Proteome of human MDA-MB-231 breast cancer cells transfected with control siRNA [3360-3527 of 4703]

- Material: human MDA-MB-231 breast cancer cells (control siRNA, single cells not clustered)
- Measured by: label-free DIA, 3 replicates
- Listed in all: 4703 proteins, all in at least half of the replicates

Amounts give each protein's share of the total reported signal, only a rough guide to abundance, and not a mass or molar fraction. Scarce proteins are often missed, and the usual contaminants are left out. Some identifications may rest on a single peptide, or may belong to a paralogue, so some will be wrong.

{"gene": "DCAF13", "accession": "Q9NV06", "protein_name": "DDB1- and CUL4-associated factor 13", "share (ppm)": 24, "detected_in": "3/3"}
{"gene": "UFC1", "accession": "Q9Y3C8", "protein_name": "Ubiquitin-fold modifier-conjugating enzyme 1", "share (ppm)": 24, "detected_in": "3/3"}
{"gene": "ARPC1A", "accession": "Q92747", "protein_name": "Actin-related protein 2/3 complex subunit 1A", "share (ppm)": 24, "detected_in": "3/3"}
{"gene": "CDC42BPA", "accession": "Q5VT25", "protein_name": "Serine/threonine-protein kinase MRCK alpha", "share (ppm)": 24, "detected_in": "3/3"}
{"gene": "PEA15", "accession": "Q15121", "protein_name": "Astrocytic phosphoprotein PEA-15", "share (ppm)": 24, "detected_in": "3/3"}
{"gene": "MED27", "accession": "Q6P2C8", "protein_name": "Mediator of RNA polymerase II transcription subunit 27", "share (ppm)": 24, "detected_in": "3/3"}
{"gene": "DOCK9", "accession": "Q9BZ29", "protein_name": "Dedicator of cytokinesis protein 9", "share (ppm)": 24, "detected_in": "3/3"}
{"gene": "AGO2", "accession": "Q9UKV8", "protein_name": "Protein argonaute-2", "share (ppm)": 24, "detected_in": "3/3"}
{"gene": "NAA40", "accession": "Q86UY6", "protein_name": "N-alpha-acetyltransferase 40", "share (ppm)": 24, "detected_in": "3/3"}
{"gene": "APOBEC3C", "accession": "Q9NRW3", "protein_name": "DNA dC->dU-editing enzyme APOBEC-3C", "share (ppm)": 24, "detected_in": "3/3"}
{"gene": "NOL9", "accession": "Q5SY16", "protein_name": "Polynucleotide 5'-hydroxyl-kinase NOL9", "share (ppm)": 24, "detected_in": "3/3"}
{"gene": "LEO1", "accession": "Q8WVC0", "protein_name": "RNA polymerase-associated protein LEO1", "share (ppm)": 24, "detected_in": "3/3"}
{"gene": "ATL1", "accession": "Q8WXF7", "protein_name": "Atlastin-1", "share (ppm)": 24, "detected_in": "3/3"}
{"gene": "TRIP13", "accession": "Q15645", "protein_name": "Pachytene checkpoint protein 2 homolog", "share (ppm)": 24, "detected_in": "3/3"}
{"gene": "LYN", "accession": "P07948", "protein_name": "Tyrosine-protein kinase Lyn", "share (ppm)": 24, "detected_in": "3/3"}
{"gene": "TRIM47", "accession": "Q96LD4", "protein_name": "E3 ubiquitin-protein ligase TRIM47", "share (ppm)": 24, "detected_in": "3/3"}
{"gene": "VTI1B", "accession": "Q9UEU0", "protein_name": "Vesicle transport through interaction with t-SNAREs homolog 1B", "share (ppm)": 24, "detected_in": "3/3"}
{"gene": "HELZ2", "accession": "Q9BYK8", "protein_name": "3'-5' exoribonuclease HELZ2", "share (ppm)": 24, "detected_in": "3/3"}
{"gene": "USF1", "accession": "P22415", "protein_name": "Upstream stimulatory factor 1", "share (ppm)": 24, "detected_in": "2/3"}
{"gene": "PRMT3", "accession": "O60678", "protein_name": "Protein arginine N-methyltransferase 3", "share (ppm)": 24, "detected_in": "3/3"}
{"gene": "SPOUT1", "accession": "Q5T280", "protein_name": "28S rRNA (uridine-N(3))-methyltransferase", "share (ppm)": 24, "detected_in": "3/3"}
{"gene": "SLTM", "accession": "Q9NWH9", "protein_name": "SAFB-like transcription modulator", "share (ppm)": 24, "detected_in": "3/3"}
{"gene": "ECE2", "accession": "P0DPD6", "protein_name": "Endothelin-converting enzyme 2", "share (ppm)": 24, "detected_in": "3/3"}
{"gene": "SNX8", "accession": "Q9Y5X2", "protein_name": "Sorting nexin-8", "share (ppm)": 24, "detected_in": "3/3"}
{"gene": "DHX38", "accession": "Q92620", "protein_name": "Pre-mRNA-splicing factor ATP-dependent RNA helicase PRP16", "share (ppm)": 24, "detected_in": "3/3"}
{"gene": "TRIM33", "accession": "Q9UPN9", "protein_name": "E3 ubiquitin-protein ligase TRIM33", "share (ppm)": 24, "detected_in": "3/3"}
{"gene": "MFGE8", "accession": "Q08431", "protein_name": "Lactadherin", "share (ppm)": 24, "detected_in": "3/3"}
{"gene": "UCK2", "accession": "Q9BZX2", "protein_name": "Uridine-cytidine kinase 2", "share (ppm)": 23, "detected_in": "3/3"}
{"gene": "PURB", "accession": "Q96QR8", "protein_name": "Transcriptional regulator protein Pur-beta", "share (ppm)": 23, "detected_in": "3/3"}
{"gene": "AAK1", "accession": "Q2M2I8", "protein_name": "AP2-associated protein kinase 1", "share (ppm)": 23, "detected_in": "3/3"}
{"gene": "POLR1G", "accession": "O15446", "protein_name": "DNA-directed RNA polymerase I subunit RPA34", "share (ppm)": 23, "detected_in": "3/3"}
{"gene": "LRRC40", "accession": "Q9H9A6", "protein_name": "Leucine-rich repeat-containing protein 40", "share (ppm)": 23, "detected_in": "3/3"}
{"gene": "MYEF2", "accession": "Q9P2K5", "protein_name": "Myelin expression factor 2", "share (ppm)": 23, "detected_in": "3/3"}
{"gene": "PKMYT1", "accession": "Q99640", "protein_name": "Membrane-associated tyrosine- and threonine-specific cdc2-inhibitory kinase", "share (ppm)": 23, "detected_in": "3/3"}
{"gene": "GOSR1", "accession": "O95249", "protein_name": "Golgi SNAP receptor complex member 1", "share (ppm)": 23, "detected_in": "3/3"}
{"gene": "WDR6", "accession": "Q9NNW5", "protein_name": "tRNA (34-2'-O)-methyltransferase regulator WDR6", "share (ppm)": 23, "detected_in": "3/3"}
{"gene": "TEAD1", "accession": "P28347", "protein_name": "Transcriptional enhancer factor TEF-1", "share (ppm)": 23, "detected_in": "3/3"}
{"gene": "SRXN1", "accession": "Q9BYN0", "protein_name": "Sulfiredoxin-1", "share (ppm)": 23, "detected_in": "3/3"}
{"gene": "BSCL2", "accession": "Q96G97", "protein_name": "Seipin", "share (ppm)": 23, "detected_in": "3/3"}
{"gene": "DAP", "accession": "P51397", "protein_name": "Death-associated protein 1", "share (ppm)": 23, "detected_in": "3/3"}
{"gene": "PTPRG", "accession": "P23470", "protein_name": "Receptor-type tyrosine-protein phosphatase gamma", "share (ppm)": 23, "detected_in": "3/3"}
{"gene": "SEPTIN6", "accession": "Q14141", "protein_name": "Septin-6", "share (ppm)": 23, "detected_in": "2/3"}
{"gene": "DMRTA1", "accession": "Q5VZB9", "protein_name": "Doublesex- and mab-3-related transcription factor A1", "share (ppm)": 23, "detected_in": "2/3"}
{"gene": "SLC12A4", "accession": "Q9UP95", "protein_name": "Solute carrier family 12 member 4", "share (ppm)": 23, "detected_in": "3/3"}
{"gene": "OS9", "accession": "Q13438", "protein_name": "Protein OS-9", "share (ppm)": 23, "detected_in": "3/3"}
{"gene": "QSOX1", "accession": "O00391", "protein_name": "Sulfhydryl oxidase 1", "share (ppm)": 23, "detected_in": "3/3"}
{"gene": "FCHO2", "accession": "Q0JRZ9", "protein_name": "F-BAR domain only protein 2", "share (ppm)": 23, "detected_in": "3/3"}
{"gene": "SLC4A7", "accession": "Q9Y6M7", "protein_name": "Sodium bicarbonate cotransporter 3", "share (ppm)": 23, "detected_in": "3/3"}
{"gene": "MRPL3", "accession": "P09001", "protein_name": "Large ribosomal subunit protein uL3m", "share (ppm)": 23, "detected_in": "3/3"}
{"gene": "SEC11C", "accession": "Q9BY50", "protein_name": "Signal peptidase complex catalytic subunit SEC11C", "share (ppm)": 23, "detected_in": "3/3"}
{"gene": "EXOC7", "accession": "Q9UPT5", "protein_name": "Exocyst complex component 7", "share (ppm)": 23, "detected_in": "3/3"}
{"gene": "TMT1A", "accession": "Q9H8H3", "protein_name": "Thiol S-methyltransferase TMT1A", "share (ppm)": 23, "detected_in": "3/3"}
{"gene": "CPSF4", "accession": "O95639", "protein_name": "Cleavage and polyadenylation specificity factor subunit 4", "share (ppm)": 23, "detected_in": "3/3"}
{"gene": "PTPN14", "accession": "Q15678", "protein_name": "Tyrosine-protein phosphatase non-receptor type 14", "share (ppm)": 23, "detected_in": "3/3"}
{"gene": "ATP13A3", "accession": "Q9H7F0", "protein_name": "Polyamine-transporting ATPase 13A3", "share (ppm)": 23, "detected_in": "3/3"}
{"gene": "CAPN5", "accession": "O15484", "protein_name": "Calpain-5", "share (ppm)": 23, "detected_in": "3/3"}
{"gene": "LRRFIP2", "accession": "Q9Y608", "protein_name": "Leucine-rich repeat flightless-interacting protein 2", "share (ppm)": 23, "detected_in": "3/3"}
{"gene": "DUSP23", "accession": "Q9BVJ7", "protein_name": "Dual specificity protein phosphatase 23", "share (ppm)": 23, "detected_in": "3/3"}
{"gene": "TMEM63B", "accession": "Q5T3F8", "protein_name": "Mechanosensitive cation channel TMEM63B", "share (ppm)": 23, "detected_in": "3/3"}
{"gene": "PWP1", "accession": "Q13610", "protein_name": "Periodic tryptophan protein 1 homolog", "share (ppm)": 23, "detected_in": "3/3"}
{"gene": "MTA1", "accession": "Q13330", "protein_name": "Metastasis-associated protein MTA1", "share (ppm)": 23, "detected_in": "3/3"}
{"gene": "CYBC1", "accession": "Q9BQA9", "protein_name": "Cytochrome b-245 chaperone 1", "share (ppm)": 23, "detected_in": "3/3"}
{"gene": "ADNP", "accession": "Q9H2P0", "protein_name": "Activity-dependent neuroprotector homeobox protein", "share (ppm)": 23, "detected_in": "3/3"}
{"gene": "B4GALT7", "accession": "Q9UBV7", "protein_name": "Beta-1,4-galactosyltransferase 7", "share (ppm)": 23, "detected_in": "3/3"}
{"gene": "TTC19", "accession": "Q6DKK2", "protein_name": "Tetratricopeptide repeat protein 19, mitochondrial", "share (ppm)": 23, "detected_in": "3/3"}
{"gene": "KYAT3", "accession": "Q6YP21", "protein_name": "Kynurenine--oxoglutarate transaminase 3", "share (ppm)": 23, "detected_in": "3/3"}
{"gene": "MAN1A2", "accession": "O60476", "protein_name": "Mannosyl-oligosaccharide 1,2-alpha-mannosidase IB", "share (ppm)": 23, "detected_in": "3/3"}
{"gene": "ATN1", "accession": "P54259", "protein_name": "Atrophin-1", "share (ppm)": 23, "detected_in": "3/3"}
{"gene": "TBCD", "accession": "Q9BTW9", "protein_name": "Tubulin-specific chaperone D", "share (ppm)": 23, "detected_in": "3/3"}
{"gene": "RB1", "accession": "P06400", "protein_name": "Retinoblastoma-associated protein", "share (ppm)": 23, "detected_in": "3/3"}
{"gene": "GTPBP3", "accession": "Q969Y2", "protein_name": "5-taurinomethyluridine-[tRNA] synthase subunit GTPB3, mitochondrial", "share (ppm)": 23, "detected_in": "3/3"}
{"gene": "TUBGCP3", "accession": "Q96CW5", "protein_name": "Gamma-tubulin complex component 3", "share (ppm)": 23, "detected_in": "3/3"}
{"gene": "MMGT1", "accession": "Q8N4V1", "protein_name": "ER membrane protein complex subunit 5", "share (ppm)": 23, "detected_in": "3/3"}
{"gene": "PCBD1", "accession": "P61457", "protein_name": "Pterin-4-alpha-carbinolamine dehydratase", "share (ppm)": 23, "detected_in": "3/3"}
{"gene": "LPXN", "accession": "O60711", "protein_name": "Leupaxin", "share (ppm)": 23, "detected_in": "3/3"}
{"gene": "CYP27A1", "accession": "Q02318", "protein_name": "Sterol 26-hydroxylase, mitochondrial", "share (ppm)": 23, "detected_in": "3/3"}
{"gene": "PTCD1", "accession": "O75127", "protein_name": "Pentatricopeptide repeat-containing protein 1, mitochondrial", "share (ppm)": 22, "detected_in": "3/3"}
{"gene": "VPS37B", "accession": "Q9H9H4", "protein_name": "Vacuolar protein sorting-associated protein 37B", "share (ppm)": 22, "detected_in": "3/3"}
{"gene": "DDX20", "accession": "Q9UHI6", "protein_name": "Probable ATP-dependent RNA helicase DDX20", "share (ppm)": 22, "detected_in": "3/3"}
{"gene": "CDYL", "accession": "Q9Y232", "protein_name": "Chromodomain Y-like protein", "share (ppm)": 22, "detected_in": "3/3"}
{"gene": "KIAA2013", "accession": "Q8IYS2", "protein_name": "Uncharacterized protein KIAA2013", "share (ppm)": 22, "detected_in": "3/3"}
{"gene": "STAU2", "accession": "Q9NUL3", "protein_name": "Double-stranded RNA-binding protein Staufen homolog 2", "share (ppm)": 22, "detected_in": "3/3"}
{"gene": "SLC52A2", "accession": "Q9HAB3", "protein_name": "Solute carrier family 52, riboflavin transporter, member 2", "share (ppm)": 22, "detected_in": "3/3"}
{"gene": "AASS", "accession": "Q9UDR5", "protein_name": "Alpha-aminoadipic semialdehyde synthase, mitochondrial", "share (ppm)": 22, "detected_in": "3/3"}
{"gene": "PELO", "accession": "Q9BRX2", "protein_name": "Protein pelota homolog", "share (ppm)": 22, "detected_in": "3/3"}
{"gene": "MBNL1", "accession": "Q9NR56", "protein_name": "Muscleblind-like protein 1", "share (ppm)": 22, "detected_in": "3/3"}
{"gene": "WTAP", "accession": "Q15007", "protein_name": "Pre-mRNA-splicing regulator WTAP", "share (ppm)": 22, "detected_in": "3/3"}
{"gene": "LZIC", "accession": "Q8WZA0", "protein_name": "Protein LZIC", "share (ppm)": 22, "detected_in": "3/3"}
{"gene": "STX16", "accession": "O14662", "protein_name": "Syntaxin-16", "share (ppm)": 22, "detected_in": "3/3"}
{"gene": "BLOC1S2", "accession": "Q6QNY1", "protein_name": "Biogenesis of lysosome-related organelles complex 1 subunit 2", "share (ppm)": 22, "detected_in": "3/3"}
{"gene": "PLAT", "accession": "P00750", "protein_name": "Tissue-type plasminogen activator", "share (ppm)": 22, "detected_in": "3/3"}
{"gene": "ERGIC2", "accession": "Q96RQ1", "protein_name": "Endoplasmic reticulum-Golgi intermediate compartment protein 2", "share (ppm)": 22, "detected_in": "3/3"}
{"gene": "TMA16", "accession": "Q96EY4", "protein_name": "Translation machinery-associated protein 16", "share (ppm)": 22, "detected_in": "3/3"}
{"gene": "HBS1L", "accession": "Q9Y450", "protein_name": "HBS1-like protein", "share (ppm)": 22, "detected_in": "3/3"}
{"gene": "DDX41", "accession": "Q9UJV9", "protein_name": "Probable ATP-dependent RNA helicase DDX41", "share (ppm)": 22, "detected_in": "3/3"}
{"gene": "GALNT4", "accession": "Q8N4A0", "protein_name": "Polypeptide N-acetylgalactosaminyltransferase 4", "share (ppm)": 22, "detected_in": "3/3"}
{"gene": "THOC5", "accession": "Q13769", "protein_name": "THO complex subunit 5", "share (ppm)": 22, "detected_in": "3/3"}
{"gene": "NUDCD1", "accession": "Q96RS6", "protein_name": "NudC domain-containing protein 1", "share (ppm)": 22, "detected_in": "3/3"}
{"gene": "EXT2", "accession": "Q93063", "protein_name": "Exostosin-2", "share (ppm)": 22, "detected_in": "3/3"}
{"gene": "SNX4", "accession": "O95219", "protein_name": "Sorting nexin-4", "share (ppm)": 22, "detected_in": "3/3"}
{"gene": "AGFG1", "accession": "P52594", "protein_name": "Arf-GAP domain and FG repeat-containing protein 1", "share (ppm)": 22, "detected_in": "3/3"}
{"gene": "NQO2", "accession": "P16083", "protein_name": "Ribosyldihydronicotinamide dehydrogenase [quinone]", "share (ppm)": 22, "detected_in": "3/3"}
{"gene": "CGGBP1", "accession": "Q9UFW8", "protein_name": "CGG triplet repeat-binding protein 1", "share (ppm)": 22, "detected_in": "3/3"}
{"gene": "MCAT", "accession": "Q8IVS2", "protein_name": "Malonyl-CoA-acyl carrier protein transacylase, mitochondrial", "share (ppm)": 22, "detected_in": "3/3"}
{"gene": "UQCC5", "accession": "Q8WVI0", "protein_name": "Ubiquinol-cytochrome c reductase complex assembly factor 5", "share (ppm)": 22, "detected_in": "3/3"}
{"gene": "ZNF622", "accession": "Q969S3", "protein_name": "Cytoplasmic 60S subunit biogenesis factor ZNF622", "share (ppm)": 22, "detected_in": "3/3"}
{"gene": "KNTC1", "accession": "P50748", "protein_name": "Kinetochore-associated protein 1", "share (ppm)": 22, "detected_in": "3/3"}
{"gene": "NGLY1", "accession": "Q96IV0", "protein_name": "Peptide-N(4)-(N-acetyl-beta-glucosaminyl)asparagine amidase", "share (ppm)": 22, "detected_in": "3/3"}
{"gene": "PACSIN3", "accession": "Q9UKS6", "protein_name": "Protein kinase C and casein kinase substrate in neurons protein 3", "share (ppm)": 22, "detected_in": "3/3"}
{"gene": "TRRAP", "accession": "Q9Y4A5", "protein_name": "Transformation/transcription domain-associated protein", "share (ppm)": 22, "detected_in": "3/3"}
{"gene": "DNAJC5", "accession": "Q9H3Z4", "protein_name": "DnaJ homolog subfamily C member 5", "share (ppm)": 22, "detected_in": "3/3"}
{"gene": "COG3", "accession": "Q96JB2", "protein_name": "Conserved oligomeric Golgi complex subunit 3", "share (ppm)": 22, "detected_in": "3/3"}
{"gene": "SFSWAP", "accession": "Q12872", "protein_name": "Splicing factor, suppressor of white-apricot homolog", "share (ppm)": 22, "detected_in": "3/3"}
{"gene": "INTS10", "accession": "Q9NVR2", "protein_name": "Integrator complex subunit 10", "share (ppm)": 22, "detected_in": "3/3"}
{"gene": "DUSP12", "accession": "Q9UNI6", "protein_name": "Dual specificity protein phosphatase 12", "share (ppm)": 22, "detected_in": "3/3"}
{"gene": "ZNF512", "accession": "Q96ME7", "protein_name": "Zinc finger protein 512", "share (ppm)": 22, "detected_in": "3/3"}
{"gene": "RPRD2", "accession": "Q5VT52", "protein_name": "Regulation of nuclear pre-mRNA domain-containing protein 2", "share (ppm)": 22, "detected_in": "3/3"}
{"gene": "RHOB", "accession": "P62745", "protein_name": "Rho-related GTP-binding protein RhoB", "share (ppm)": 22, "detected_in": "3/3"}
{"gene": "NUB1", "accession": "Q9Y5A7", "protein_name": "NEDD8 ultimate buster 1", "share (ppm)": 22, "detected_in": "3/3"}
{"gene": "NFYA", "accession": "P23511", "protein_name": "Nuclear transcription factor Y subunit alpha", "share (ppm)": 22, "detected_in": "3/3"}
{"gene": "VPS16", "accession": "Q9H269", "protein_name": "Vacuolar protein sorting-associated protein 16 homolog", "share (ppm)": 22, "detected_in": "3/3"}
{"gene": "RHOQ", "accession": "P17081", "protein_name": "Rho-related GTP-binding protein RhoQ", "share (ppm)": 22, "detected_in": "3/3"}
{"gene": "PIGQ", "accession": "Q9BRB3", "protein_name": "Phosphatidylinositol N-acetylglucosaminyltransferase subunit Q", "share (ppm)": 22, "detected_in": "3/3"}
{"gene": "CARD19", "accession": "Q96LW7", "protein_name": "Caspase recruitment domain-containing protein 19", "share (ppm)": 22, "detected_in": "3/3"}
{"gene": "TRABD", "accession": "Q9H4I3", "protein_name": "TraB domain-containing protein", "share (ppm)": 22, "detected_in": "3/3"}
{"gene": "CDCA2", "accession": "Q69YH5", "protein_name": "Cell division cycle-associated protein 2", "share (ppm)": 22, "detected_in": "3/3"}
{"gene": "PUS7", "accession": "Q96PZ0", "protein_name": "Pseudouridylate synthase 7 homolog", "share (ppm)": 22, "detected_in": "3/3"}
{"gene": "DAGLB", "accession": "Q8NCG7", "protein_name": "Diacylglycerol lipase-beta", "share (ppm)": 22, "detected_in": "3/3"}
{"gene": "SPAG1", "accession": "Q07617", "protein_name": "Sperm-associated antigen 1", "share (ppm)": 22, "detected_in": "3/3"}
{"gene": "RHOF", "accession": "Q9HBH0", "protein_name": "Rho-related GTP-binding protein RhoF", "share (ppm)": 21, "detected_in": "3/3"}
{"gene": "HMGCL", "accession": "P35914", "protein_name": "Hydroxymethylglutaryl-CoA lyase, mitochondrial", "share (ppm)": 21, "detected_in": "3/3"}
{"gene": "ANO6", "accession": "Q4KMQ2", "protein_name": "Anoctamin-6", "share (ppm)": 21, "detected_in": "3/3"}
{"gene": "C1orf167", "accession": "Q5SNV9", "protein_name": "Uncharacterized protein C1orf167", "share (ppm)": 21, "detected_in": "3/3"}
{"gene": "TMEM184C", "accession": "Q9NVA4", "protein_name": "Transmembrane protein 184C", "share (ppm)": 21, "detected_in": "3/3"}
{"gene": "PHF3", "accession": "Q92576", "protein_name": "PHD finger protein 3", "share (ppm)": 21, "detected_in": "3/3"}
{"gene": "EXTL2", "accession": "Q9UBQ6", "protein_name": "Exostosin-like 2", "share (ppm)": 21, "detected_in": "3/3"}
{"gene": "PDXDC1", "accession": "Q6P996", "protein_name": "Pyridoxal-dependent decarboxylase domain-containing protein 1", "share (ppm)": 21, "detected_in": "3/3"}
{"gene": "EDIL3", "accession": "O43854", "protein_name": "EGF-like repeat and discoidin I-like domain-containing protein 3", "share (ppm)": 21, "detected_in": "3/3"}
{"gene": "LIPA", "accession": "P38571", "protein_name": "Lysosomal acid lipase/cholesteryl ester hydrolase", "share (ppm)": 21, "detected_in": "3/3"}
{"gene": "TM7SF3", "accession": "Q9NS93", "protein_name": "Transmembrane 7 superfamily member 3", "share (ppm)": 21, "detected_in": "3/3"}
{"gene": "RNASET2", "accession": "O00584", "protein_name": "Ribonuclease T2", "share (ppm)": 21, "detected_in": "3/3"}
{"gene": "CHMP7", "accession": "Q8WUX9", "protein_name": "Charged multivesicular body protein 7", "share (ppm)": 21, "detected_in": "3/3"}
{"gene": "C8orf82", "accession": "Q6P1X6", "protein_name": "UPF0598 protein C8orf82", "share (ppm)": 21, "detected_in": "3/3"}
{"gene": "CENPC", "accession": "Q03188", "protein_name": "Centromere protein C", "share (ppm)": 21, "detected_in": "3/3"}
{"gene": "LRCH4", "accession": "O75427", "protein_name": "Leucine-rich repeat and calponin homology domain-containing protein 4", "share (ppm)": 21, "detected_in": "3/3"}
{"gene": "RBX1", "accession": "P62877", "protein_name": "E3 ubiquitin-protein ligase RBX1", "share (ppm)": 21, "detected_in": "3/3"}
{"gene": "RFX1", "accession": "P22670", "protein_name": "MHC class II regulatory factor RFX1", "share (ppm)": 21, "detected_in": "3/3"}
{"gene": "UBASH3B", "accession": "Q8TF42", "protein_name": "Ubiquitin-associated and SH3 domain-containing protein B", "share (ppm)": 21, "detected_in": "3/3"}
{"gene": "PSMF1", "accession": "Q92530", "protein_name": "Proteasome inhibitor PI31 subunit", "share (ppm)": 21, "detected_in": "3/3"}
{"gene": "MAP2K3", "accession": "P46734", "protein_name": "Dual specificity mitogen-activated protein kinase kinase 3", "share (ppm)": 21, "detected_in": "3/3"}
{"gene": "ZC3H18", "accession": "Q86VM9", "protein_name": "Zinc finger CCCH domain-containing protein 18", "share (ppm)": 21, "detected_in": "3/3"}
{"gene": "ADPGK", "accession": "Q9BRR6", "protein_name": "ADP-dependent glucokinase", "share (ppm)": 21, "detected_in": "3/3"}
{"gene": "SERF2", "accession": "P84101", "protein_name": "Small EDRK-rich factor 2", "share (ppm)": 21, "detected_in": "3/3"}
{"gene": "ABCD1", "accession": "P33897", "protein_name": "ATP-binding cassette sub-family D member 1", "share (ppm)": 21, "detected_in": "3/3"}
{"gene": "PGAM2", "accession": "P15259", "protein_name": "Phosphoglycerate mutase 2", "share (ppm)": 21, "detected_in": "3/3"}
{"gene": "BACE2", "accession": "Q9Y5Z0", "protein_name": "Beta-secretase 2", "share (ppm)": 21, "detected_in": "3/3"}
{"gene": "RALGAPA1", "accession": "Q6GYQ0", "protein_name": "Ral GTPase-activating protein subunit alpha-1", "share (ppm)": 21, "detected_in": "3/3"}
{"gene": "UBE2O", "accession": "Q9C0C9", "protein_name": "(E3-independent) E2 ubiquitin-conjugating enzyme", "share (ppm)": 21, "detected_in": "3/3"}
{"gene": "NOP10", "accession": "Q9NPE3", "protein_name": "H/ACA ribonucleoprotein complex subunit 3", "share (ppm)": 21, "detected_in": "3/3"}
{"gene": "CUL4A", "accession": "Q13619", "protein_name": "Cullin-4A", "share (ppm)": 21, "detected_in": "3/3"}
{"gene": "INTS7", "accession": "Q9NVH2", "protein_name": "Integrator complex subunit 7", "share (ppm)": 21, "detected_in": "3/3"}
{"gene": "KIAA0319L", "accession": "Q8IZA0", "protein_name": "Dyslexia-associated protein KIAA0319-like protein", "share (ppm)": 21, "detected_in": "3/3"}
{"gene": "ZMYND8", "accession": "Q9ULU4", "protein_name": "MYND-type zinc finger-containing chromatin reader ZMYND8", "share (ppm)": 21, "detected_in": "3/3"}
{"gene": "SDHD", "accession": "O14521", "protein_name": "Succinate dehydrogenase [ubiquinone] cytochrome b small subunit, mitochondrial", "share (ppm)": 21, "detected_in": "3/3"}
{"gene": "TXNL4A", "accession": "P83876", "protein_name": "Thioredoxin-like protein 4A", "share (ppm)": 21, "detected_in": "3/3"}
{"gene": "CEMIP2", "accession": "Q9UHN6", "protein_name": "Cell surface hyaluronidase CEMIP2", "share (ppm)": 21, "detected_in": "3/3"}
{"gene": "UQCRQ", "accession": "O14949", "protein_name": "Cytochrome b-c1 complex subunit 8", "share (ppm)": 21, "detected_in": "3/3"}
{"gene": "CCDC12", "accession": "Q8WUD4", "protein_name": "Coiled-coil domain-containing protein 12", "share (ppm)": 21, "detected_in": "3/3"}